== PRMT8, Protein arginine N-methyltransferase 8 in Homo sapiens ==

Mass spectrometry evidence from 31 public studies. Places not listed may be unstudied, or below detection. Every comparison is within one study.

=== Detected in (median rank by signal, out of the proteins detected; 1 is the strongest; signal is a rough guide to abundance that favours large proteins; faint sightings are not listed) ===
neuroepithelial stem cells [no. 360 of 3200 (1 study)]
cortical plate [no. 410 of 2600 (1 study)]
ventricular zone [no. 410 of 2600 (1 study)]
differentiated neurons [no. 490 of 3200 (1 study)]
lymphoma cell lines [no. 1200 of 9100 (1 study)]
iPSC-derived neurons [no. 1700 of 6900 (3 studies, 540 to 5100)]
Purkinje cells [no. 1500 of 3400 (1 study)]
aortic smooth muscle cells [no. 2000 of 5300 (1 study)]
liver [no. 2600 of 5200 (2 studies, 1900 to 3300)]
endometrium [no. 2300 of 4000 (1 study)]
glioblastoma primary cells [no. 2100 of 3200 (1 study)]
frontal cortex [no. 2800 of 5500 (2 studies, 2600 to 2900)]
cerebral cortex [no. 3100 of 6200 (2 studies, 3000 to 3300)]
prefrontal cortex [no. 3800 of 8500 (1 study)]
iPSC-derived dopaminergic neurons [no. 3900 of 8800 (1 study)]
white matter [no. 3600 of 6900 (1 study)]
temporal cortex [no. 3200 of 5300 (1 study)]
substantia nigra [no. 3400 of 5000 (2 studies, 3200 to 3500)]
induced neurons [no. 4800 of 7600 (3 studies, 2300 to 6600)]
iPSC-derived neuronal cells [no. 5200 of 7600 (1 study)]

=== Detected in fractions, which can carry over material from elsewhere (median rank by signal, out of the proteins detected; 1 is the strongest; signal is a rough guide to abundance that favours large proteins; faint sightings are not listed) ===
angular gyrus, sarkosyl-insoluble fraction [no. 1700 of 7500 (1 study)]

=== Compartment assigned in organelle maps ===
nucleus (UniProt gives cell membrane) [NCI-H1975 cells]

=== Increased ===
14 days of differentiation (PBS) vs undifferentiated — human neural stem cells differentiated in culture for 14 days vs human neural stem cells in culture — 2x (n=3)
9 days of differentiation vs undifferentiated iPSCs — human iPSC-derived NGN2-induced glial-free excitatory neurons (igNeurons) differentiated from iPSCs — quantified only in Day 9 (n=3)
day 40 neurons vs undifferentiated iPSCs — human iPSC-derived NGN2-induced glial-free excitatory neurons (igNeurons) differentiated from iPSCs — quantified only in Day 40 (n=3)
day 7 of neuronal induction vs undifferentiated iPSCs — human iPSC-derived cells carrying doxycycline-inducible NGN2, cultured feeder-free — quantified only in Day 7 neurons (n=3)
day 14 of neuronal induction vs undifferentiated iPSCs — human iPSC-derived cells carrying doxycycline-inducible NGN2, cultured feeder-free — quantified only in Day 14 neurons (n=3)
day 3 of neuronal differentiation vs undifferentiated iPSCs — human KOLF2.1J iPSCs differentiated into neurons in culture — quantified only in day 3 (n=5)
day 7 of neuronal differentiation vs undifferentiated iPSCs — human KOLF2.1J iPSCs differentiated into neurons in culture — quantified only in day 7 (n=5)
day 10 of neuronal differentiation vs undifferentiated iPSCs — human KOLF2.1J iPSCs differentiated into neurons in culture — quantified only in day 10 (n=5)
day 14 of neuronal differentiation vs undifferentiated iPSCs — human KOLF2.1J iPSCs differentiated into neurons in culture — quantified only in day 14 (n=5); this study has 2 more such comparisons

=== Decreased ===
60 days of differentiation vs undifferentiated stem cells — human neocortex-derived neuroepithelial stem cell cultures — 1.5x (n=3)
90 days of differentiation vs undifferentiated stem cells — human neocortex-derived neuroepithelial stem cell cultures — 2.1x (n=3)
120 days of differentiation vs undifferentiated stem cells — human neocortex-derived neuroepithelial stem cell cultures — 1.7x (n=2)
retinoic acid in 10% FBS for 6 days vs undifferentiated — human SH-SY5Y neuroblastoma cells — 3.1x (n=3)
retinoic acid then retinoic acid plus TPA in 10% FBS for 6 days vs undifferentiated — human SH-SY5Y neuroblastoma cells — 3x (n=3)
retinoic acid in 3% FBS for 6 days vs undifferentiated — human SH-SY5Y neuroblastoma cells — 1.5x (n=3)
retinoic acid then retinoic acid plus TPA in 3% FBS for 6 days vs undifferentiated — human SH-SY5Y neuroblastoma cells — 1.9x (n=3)
early-onset Alzheimer's disease vs age-matched cognitively unimpaired younger controls — post-mortem middle temporal lobe grey matter from human donors — 1.6x (n=11)